Title: Lfng, Beta-1,3-N-acetylglucosaminyltransferase lunatic fringe, Rattus norvegicus [Q924T4]

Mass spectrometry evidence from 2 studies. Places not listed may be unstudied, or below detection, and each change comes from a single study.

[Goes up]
  6 h after oleic acid vs before treatment — lung tissue of rats — 6.3x (n=3)

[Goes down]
  1 day of differentiation vs undifferentiated myoblasts — membrane-enriched fraction of rat L6 myoblast cell line differentiated into myotubes — 1.5x (n=3)
  3 days of differentiation vs undifferentiated myoblasts — membrane-enriched fraction of rat L6 myoblast cell line differentiated into myotubes — 1.5x (n=3)
  7-day myotubes vs undifferentiated myoblasts — membrane-enriched fraction of rat L6 myoblast cell line differentiated into myotubes — 1.3x (n=3)